**Mus musculus Q8BZJ8, Uncharacterized protein C8orf34 homolog**

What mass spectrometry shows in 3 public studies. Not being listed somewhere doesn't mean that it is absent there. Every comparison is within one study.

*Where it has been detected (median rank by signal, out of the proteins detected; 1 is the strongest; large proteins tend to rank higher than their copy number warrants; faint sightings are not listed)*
- cerebral cortex: #3900 of 6300 (1 study)
- hippocampal neurons: #5400 of 8000 (1 study)

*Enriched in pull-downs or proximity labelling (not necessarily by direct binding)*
- APEX2-CDK3 proximity labeling vs control AAV [biotin-phenol proximity-labeled streptavidin pull-downs from AAV-infected primary mouse cortical neurons]: quantified only in APEX2-CDK3 (n=3)